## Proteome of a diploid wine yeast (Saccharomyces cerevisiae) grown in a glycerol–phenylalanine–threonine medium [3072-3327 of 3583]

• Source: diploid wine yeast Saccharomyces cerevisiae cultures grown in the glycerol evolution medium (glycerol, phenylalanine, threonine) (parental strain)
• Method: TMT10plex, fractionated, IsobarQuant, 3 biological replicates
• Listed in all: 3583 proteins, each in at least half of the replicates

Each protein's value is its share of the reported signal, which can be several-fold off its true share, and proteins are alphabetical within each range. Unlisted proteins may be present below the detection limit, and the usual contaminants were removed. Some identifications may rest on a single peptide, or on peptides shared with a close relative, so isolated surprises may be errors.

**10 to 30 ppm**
• Aminodeoxychorismate lyase (ABZ2) [Q03266]
• General amino acid permease AGP2 (AGP2) [P38090]
• Altered inheritance of mitochondria protein 32 (AIM32) [Q04689]
• UDP-N-acetylglucosamine transferase subunit ALG14 (ALG14) [P38242]
• Diadenosine 5',5'''-P1,P4-tetraphosphate phosphorylase 2 (APA2) [P22108]
• Amino-acid acetyltransferase, mitochondrial (ARG2) [P40360]
• Arrestin-related trafficking adapter 10 (ART10) [P18634]
• Protein AST2 (AST2) [P39945]
• Serine/threonine-protein kinase ATG1 (ATG1) [P53104]
• Autophagy-related protein 19 (ATG19) [P35193]
• Autophagy-related protein 39 (ATG39) [Q06159]
• Autophagy protein 5 (ATG5) [Q12380]
• Mitochondrial inner membrane protease ATP23 (ATP23) [P53722]
• Vacuolar amino acid transporter 3 (AVT3) [P36062]
• Protein BCH2 (BCH2) [P36122]
• Serine/threonine-protein kinase BCK1/SLK1/SSP31 (BCK1) [Q01389]
• Trafficking protein particle complex subunit BET3 (BET3) [P36149]
• Protein BOP2 (BOP2) [Q06150]
• COMPASS component BRE2 (BRE2) [P43132]
• F-actin capping regulator BSP1 (BSP1) [Q06604]
• 18S rRNA (guanine(1575)-N(7))-methyltransferase (BUD23) [P25627]
• Bud site selection protein 7 (BUD7) [Q08754]
• Dolichyldiphosphatase (CAX4) [P53223]
• Centromere DNA-binding protein complex CBF3 subunit A (CBF2) [P32504]
• Cytochrome B translational activator CBS2 (CBS2) [P14905]
• Copper-transporting ATPase (CCC2) [P38995]
• Covalently-linked cell wall protein 14 (CCW14) [O13547]
• Cell division control protein 1 (CDC1) [P40986]
• Translation initiation factor eIF2 assembly protein (CDC123) [Q05791]
• 3-oxoacyl-[acyl-carrier-protein] synthase homolog (CEM1) [P39525]
• Cytosolic iron-sulfur protein assembly protein 1 (CIA1) [Q05583]
• Cyclin-dependent kinases regulatory subunit (CKS1) [P20486]
• Cytochrome c oxidase copper chaperone (COX17) [Q12287]
• Cytochrome c oxidase subunit 26, mitochondrial (COX26) [Q2V2P9]
• Peptidyl-prolyl cis-trans isomerase B (CPR2) [P23285]
• Mannosyl phosphorylinositol ceramide synthase regulatory protein CSG2 (CSG2) [P35206]
• Cop9 signalosome complex subunit 12 (CSN12) [P47130]
• Transcription factor CSR2 (CSR2) [Q12734]
• DNA polymerase alpha-binding protein (CTF4) [Q01454]
• Cytochrome c lysine N-methyltransferase 1 (CTM1) [P38818]
• Endochitinase (CTS1) [P29029]
• Coupling of ubiquitin conjugation to ER degradation protein 1 (CUE1) [P38428]
• RQC trigger complex subunit CUE3 (CUE3) [P53137]
• Pre-mRNA-splicing factor CWC25 (CWC25) [P53854]
• Cytokinesis protein 3 (CYK3) [Q07533]
• Ureidoglycolate lyase (DAL3) [P32459]
• DASH complex subunit DAM1 (DAM1) [P53267]
• Dol-P-Glc:Glc(2)Man(9)GlcNAc(2)-PP-Dol alpha-1,2-glucosyltransferase (DIE2) [P50076]
• Protein DML1 (DML1) [Q03652]
• DNA ligase 4 (DNL4) [Q08387]
• Putative ATP-dependent RNA helicase ECM32 (ECM32) [P32644]
• Fatty acid elongase 3 (ELO3) [P40319]
• Early meiotic induction protein 1 (EMI1) [Q04406]
• Factor arrest protein 10 (FAR10) [Q06001]
• Purine-cytosine permease FCY2 (FCY2) [P17064]
• Polyphosphoinositide phosphatase (FIG4) [P42837]
• Putative flavin carrier protein 3 (FLC3) [P53121]
• Protein FMP23, mitochondrial (FMP23) [P38231]
• SNF1 protein kinase subunit beta-3 (GAL83) [Q04739]
• Histone acetyltransferase GCN5 (GCN5) [Q03330]
• Glycolytic genes transcriptional activator GCR1 (GCR1) [P07261]
• Anion/proton exchange transporter GEF1 (GEF1) [P37020]
• Genetic interactor of prohibitins 3, mitochondrial (GEP3) [Q08622]
• GLC7-interacting protein 3 (GIP3) [Q03016]
• Protein GIS4 (GIS4) [Q04233]
• mRNA export factor GLE1 (GLE1) [Q12315]
• mRNA export factor GLE2 (GLE2) [P40066]
• Low specificity L-threonine aldolase (GLY1) [P37303]
• Guanine nucleotide-binding protein subunit beta 2 (GPB2) [P39717]
• Polynucleotide 5'-hydroxyl-kinase GRC3 (GRC3) [Q07845]
• Glycine--tRNA ligase 2 (GRS2) [Q06817]
• Probable guanine deaminase (GUD1) [Q07729]
• Translation factor GUF1, mitochondrial (GUF1) [P46943]
• HDA1 complex subunit 3 (HDA3) [Q06623]
• Protein HIR1 (HIR1) [P32479]
• Putative glycosyltransferase HOC1 (HOC1) [P47124]
• Probable histone deacetylase HOS2 (HOS2) [P53096]
• ERAD-associated E3 ubiquitin-protein ligase HRD1 (HRD1) [Q08109]
• NAD-dependent protein deacetylase HST2 (HST2) [P53686]
• SVP1-like protein 2 (HSV2) [P50079]
• Ubiquitin-like modifier HUB1 (HUB1) [Q6Q546]
• Low-affinity glucose transporter HXT3 (HXT3) [P32466]
• Hexose transporter HXT8 (HXT8) [P40886]
• Protein ICE2 (ICE2) [P40499]
• Ino eighty subunit 4 (IES4) [Q08561]
• Alpha-ketoglutarate-dependent sulfonate dioxygenase (JLP1) [Q12358]
• Protein JSN1 (JSN1) [P47135]
• Membrane-anchored lipid-binding protein LAM4 (LAM4) [P38800]
• Sphingoid long chain base kinase 5 (LCB5) [Q06147]
• Lipid droplet organization protein LDO16 (LDO16) [P40219]
• LAS seventeen-binding protein 1 (LSB1) [P53281]
• LSM complex subunit LSM3 (LSM3) [P57743]
• Mitotic spindle checkpoint component MAD2 (MAD2) [P40958]
• N-alpha-acetyltransferase 35, NatC auxiliary subunit (MAK10) [Q02197]
• Mitochondrial biogenesis regulation protein 1 (MBR1) [P23493]
• Metacaspase-1 (MCA1) [Q08601]
• Mitochondrial adapter protein MCP1 (MCP1) [Q12106]
• Mitochondrial distribution and morphology protein 12 (MDM12) [Q92328]
• Mitochondrial distribution and morphology protein 31 (MDM31) [P38880]
• Mediator of RNA polymerase II transcription subunit 11 (MED11) [Q99278]
• Mitochondrial import protein 1 (MIM1) [Q08176]
• Mitochondrial intermembrane space cysteine motif-containing protein MIX17 (MIX17) [Q03667]
• MAP kinase kinase MKK2/SSP33 (MKK2) [P32491]
• Mitochondrial metal transporter 1 (MMT1) [Q03218]
• Suppressor protein MPT5 (MPT5) [P39016]
• Peptide chain release factor 1, mitochondrial (MRF1) [P30775]
• Arginine--tRNA ligase, mitochondrial (MSR1) [P38714]
• Protein MSS2, mitochondrial (MSS2) [P40990]
• Mitochondrial GTPase 1 (MTG1) [Q03151]
• Exosome complex component MTR3 (MTR3) [P48240]
• Kinetochore-associated protein MTW1 (MTW1) [P39731]
• Peptide methionine sulfoxide reductase 2 (MXR2) [P25566]
• H/ACA ribonucleoprotein complex non-core subunit NAF1 (NAF1) [P53919]
• N-terminal acetyltransferase B complex catalytic subunit NAT3 (NAT3) [Q06504]
• N-alpha-acetyltransferase NAT5 (NAT5) [Q08689]
• NAP1-binding protein (NBP1) [P52919]
• Phospholipid-transporting ATPase NEO1 (NEO1) [P40527]
• Protein NIP100 (NIP100) [P33420]
• Ribosome biogenesis protein 15 (NOP15) [P53927]
• Nucleolar protein 19 (NOP19) [P53317]
• Nicotinamide riboside kinase (NRK1) [P53915]
• Vacuolar v-SNARE NYV1 (NYV1) [Q12255]
• Protein OPI10 (OPI10) [Q08202]
• Oxidation resistance protein 1 (OXR1) [Q08952]
• PAN2-PAN3 deadenylation complex catalytic subunit PAN2 (PAN2) [P53010]
• PAB1-binding protein 2 (PBP2) [P38151]
• Pleiotropic ABC efflux transporter of multiple drugs (PDR5) [P33302]
• Peflin (PEF1) [P53238]
• Protein PET18 (PET18) [P25362]
• Mitochondrial COX1 translation regulator PET309 (PET309) [P32522]
• Peroxisomal ATPase PEX1 (PEX1) [P24004]
• Peroxisome assembly protein 12 (PEX12) [Q04370]
• Peroxisomal membrane protein PEX13 (PEX13) [P80667]
• Peroxisomal biogenesis factor 2 (PEX2) [P32800]
• Peroxisomal membrane protein PEX34 (PEX34) [P25584]
• Low-affinity phosphate transporter PHO91 (PHO91) [P27514]
• Glutamine sensor PIB2 (PIB2) [P53191]
• [PSI+] induction protein 2 (PIN2) [Q12057]
• Transcriptional activator POG1 (POG1) [P40473]
• DNA polymerase delta subunit 3 (POL32) [P47110]
• Poly(A) ribonuclease POP2 (POP2) [P39008]
• Ribonucleases P/MRP protein subunit POP3 (POP3) [P53833]
• Protein phosphatase methylesterase 1 (PPE1) [P38796]
• tRNA wybutosine-synthesizing protein 4 (PPM2) [Q08282]
• Polyphosphatase (PPX1) [P38698]
• Actin-regulating kinase PRK1 (PRK1) [P40494]
• Pre-mRNA-splicing factor 18 (PRP18) [P33411]
• U4/U6 snRNA-associated-splicing factor PRP24 (PRP24) [P49960]
• Pre-mRNA-processing protein PRP40 (PRP40) [P33203]
• Pre-mRNA-processing ATP-dependent RNA helicase PRP5 (PRP5) [P21372]
• Probable phosphatase PSR2 (PSR2) [Q07949]
• Protein PUN1 (PUN1) [Q06991]
• tRNA pseudouridine(32) synthase, mitochondrial (PUS9) [Q12069]
• Peroxisomal protein 2 (PXP2) [P47148]
• Protein PXR1 (PXR1) [P53335]
• Bud site selection protein RAX2 (RAX2) [Q12465]
• Cytoplasmic 60S subunit biogenesis factor REI1 (REI1) [P38344]
• Coatomer subunit zeta (RET3) [P53600]
• Replication factor A protein 2 (RFA2) [P26754]
• Glucose transport transcription regulator RGT1 (RGT1) [P32862]
• GTP-binding protein RHO3 (RHO3) [Q00245]
• GTP-binding protein RHO4 (RHO4) [Q00246]
• GTP cyclohydrolase-2 (RIB1) [P38066]
• Mitochondrial pyrimidine nucleotide transporter RIM2 (RIM2) [P38127]
• Ribosome biogenesis protein RLP24 (RLP24) [Q07915]
• Sporulation protein RMD1 (RMD1) [Q03441]
• RecQ-mediated genome instability protein 1 (RMI1) [Q02685]
• DNA-directed RNA polymerase I subunit RPA12 (RPA12) [P32529]
• Large ribosomal subunit protein uL6A (RPL9A) [P05738]
• 26S proteasome regulatory subunit RPN10 (RPN10) [P38886]
• Large ribosomal subunit protein P1A (RPP1A) [P05318]
• Small ribosomal subunit protein uS2A (RPS0A) [P32905]
• Required for respiratory growth protein 8, mitochondrial (RRG8) [Q06109]
• RNA polymerase I-specific transcription initiation factor RRN5 (RRN5) [Q02983]
• Respiration factor 1 (RSF1) [Q05043]
• Small ribosomal subunit protein mS42 (RSM26) [P47141]
• Restriction of telomere capping protein 4 (RTC4) [P53850]
• DnaJ-related protein SCJ1 (SCJ1) [P25303]
• tRNA-splicing endonuclease subunit SEN54 (SEN54) [Q02825]
• Suppressor of glycerol defect protein 1 (SGD1) [Q06132]
• Mitochondrial inner membrane protein SHH4 (SHH4) [Q06236]
• Protein SHQ1 (SHQ1) [P40486]
• Protein SIC1 (SIC1) [P38634]
• Mediator of RNA polymerase II transcription subunit 16 (SIN4) [P32259]
• Regulatory protein SIR4 (SIR4) [P11978]
• E3 SUMO-protein ligase SIZ1 (SIZ1) [Q04195]
• Phosphatidylinositol 4,5-bisphosphate-binding protein SLM2 (SLM2) [P53955]
• Protein SLM4 (SLM4) [P38247]
• Synaptobrevin homolog 1 (SNC1) [P31109]
• Biogenesis of lysosome-related organelles complex 1 subunit SNN1 (SNN1) [P48232]
• Sorting nexin-41 (SNX41) [Q04053]
• Ribosome biogenesis protein SSF2 (SSF2) [Q12153]
• Protein SSH4 (SSH4) [P32343]
• Protein STB1 (STB1) [P42845]
• ATPase-stabilizing factor 15 kDa protein (STF2) [P16965]
• Protein SUR7 (SUR7) [P54003]
• SWR1-complex protein 4 (SWC4) [P53201]
• Topoisomerase I damage affected protein 11 (TDA11) [P38854]
• Protein TEX1 (TEX1) [P53851]
• Transcription initiation factor IIE subunit alpha (TFA1) [P36100]
• Mitochondrial import inner membrane translocase subunit TIM12 (TIM12) [P32830]
• Mitochondrial import inner membrane translocase subunit TIM22 (TIM22) [Q12328]
• Transmembrane 9 superfamily member 2 (TMN2) [Q04562]
• Polyamine transporter TPO5 (TPO5) [P36029]
• Trafficking protein particle complex III-specific subunit 85 (TRS85) [P46944]
• Transmembrane E3 ubiquitin-protein ligase 1 (TUL1) [P36096]
• Transposon Ty1-H Gag-Pol polyprotein (TY1B-H) [O13535]
• Transposon Ty2-GR1 Gag polyprotein (TY2A-GR1) [P0C2J2]
• Ubiquitin carboxyl-terminal hydrolase 5 (UBP5) [P39944]
• Ubiquitin carboxyl-terminal hydrolase 9 (UBP9) [P39967]
• Uridine nucleosidase (URH1) [Q04179]
• Congo red hypersensitive protein 2 (UTR2) [P32623]
• Protein VHS2 (VHS2) [P40463]
• Vacuolar ATPase assembly integral membrane protein VMA21 (VMA21) [P41806]
• Low affinity vacuolar monovalent cation/H(+) antiporter (VNX1) [P42839]
• Vacuolar ATPase assembly integral membrane protein VPH2 (VPH2) [P32341]
• Vacuolar protein sorting-associated protein 28 (VPS28) [Q02767]
• Phosphatidylinositol 3-kinase VPS34 (VPS34) [P22543]
• Vacuolar protein sorting-associated protein 41 (VPS41) [P38959]
• Vacuolar protein sorting-associated protein 53 (VPS53) [P47061]
• Vacuolar protein sorting-associated protein 55 (VPS55) [P47111]
• D-xylulose reductase (XYL2) [Q07993]
• Ankyrin repeat-containing protein YAR1 (YAR1) [P46683]
• Uncharacterized protein YBR085C-A (YBR085C-A) [O43137]
• Casein kinase I homolog 3 (YCK3) [P39962]
• UPF0743 protein YCR087C-A (YCR087C-A) [P37263]
• Uncharacterized protein YDL157C, mitochondrial (YDL157C) [Q12082]
• Uncharacterized protein YGL159W (YGL159W) [P53110]
• Uncharacterized protein YGR122W (YGR122W) [P53272]
• Uncharacterized protein YGR237C (YGR237C) [P50089]
• Protein transport protein YIP1 (YIP1) [P53039]
• Uncharacterized protein YJL133C-A (YJL133C-A) [Q3E7A3]
• Uncharacterized protein YLR271W (YLR271W) [Q06152]
• Uncharacterized protein YLR283W, mitochondrial (YLR283W) [Q05867]
• Uncharacterized protein YML079W (YML079W) [Q03629]
• Uncharacterized membrane protein YNL320W (YNL320W) [P42840]
• Broad-specificity phosphatase YOR283W (YOR283W) [Q12040]
• Ubiquitin carboxyl-terminal hydrolase MIY1 (YPL191C) [Q08930]
• Uncharacterized protein YPR084W (YPR084W) [Q06821]
• Putative uncharacterized protein YPR169W-A (YPR169W-A) [P0C5R7]
• GTP-binding protein YPT10 (YPT10) [P38146]

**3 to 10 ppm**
• Activator of C kinase protein 1 (ACK1) [Q07622]
• Kynurenine formamidase (BNA7) [Q04066]
• Nonsense-mediated mRNA decay factor EBS1 (EBS1) [Q03466]
• Probable alpha-1,6-mannosyltransferase MNN10 (MNN10) [P50108]
• Protein MSS18 (MSS18) [P08593]
• Maintenance of telomere capping protein 4 (MTC4) [P38335]
• Kinetochore protein NDC80 (NDC80) [P40460]
• NuA3 HAT complex component PDP3 (PDP3) [Q06188]
• Nicotinamide mononucleotide adenylyltransferase (POF1) [P25576]
• Small nuclear ribonucleoprotein Sm D3 (SMD3) [P43321]
• S-adenosylmethionine decarboxylase proenzyme (SPE2) [P21182]
• Protein SPH1 (SPH1) [Q06160]
• AP-1-like transcription factor YAP6 (YAP6) [Q03935]
• Uncharacterized protein YCR016W (YCR016W) [P25617]
• Uncharacterized protein YMR007W (YMR007W) [Q03675]